# Rattus norvegicus Smim20 (Small integral membrane protein 20)

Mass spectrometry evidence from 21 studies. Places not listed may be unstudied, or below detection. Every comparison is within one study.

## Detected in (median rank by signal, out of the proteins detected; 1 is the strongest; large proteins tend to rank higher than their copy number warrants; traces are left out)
* heart	#620 of 4100 (6 studies, 480 to 2600)
* atrial cardiomyocytes	#690 of 4400 (1 study)
* heart left ventricle	#880 of 3400 (3 studies, 860 to 2000)
* cerebellum molecular layer	#1100 of 5100 (1 study)
* cerebellar white matter	#1200 of 4900 (1 study)
* heart ventricle	#930 of 2100 (1 study)
* right ventricle	#680 of 1000 (1 study)
* cardiomyocytes	#1600 of 4000 (1 study)
* frontal cortex	#2300 of 4800 (1 study)
* liver	#2400 of 4300 (4 studies, 1700 to 2600)
* hippocampus	#4200 of 8500 (2 studies, 2500 to 5800)
* INS-1E cells	#7100 of 10000 (1 study)

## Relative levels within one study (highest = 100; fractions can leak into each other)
* tumor cell spheroids 100, microvascular fragment spheroids 43, angiotumoroids 42

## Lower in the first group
* angiotumoroid (tumor cells plus microvascular fragments) vs tumor cell spheroid [angiotumoroids of primary rat breast tumor cells co-cultured with adipose-derived microvascular fragments in low-attachment culture vs spheroids of primary rat breast tumor cells grown in low-attachment culture]: 2.4x (n=4)